**Bos taurus KIF2A, Kinesin-like protein KIF2A**

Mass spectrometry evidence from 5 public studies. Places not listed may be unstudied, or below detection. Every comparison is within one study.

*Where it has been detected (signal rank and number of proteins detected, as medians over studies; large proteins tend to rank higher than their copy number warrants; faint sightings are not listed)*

* arcuate nucleus — rank 780 of 4300 (1 study)
* granulosa cells — rank 1200 of 4100 (1 study)
* MDBK cells — rank 2200 of 3100 (1 study)
* anterior pituitary — rank 2600 of 3800 (1 study)
* myoblasts — rank 3200 of 4800 (1 study)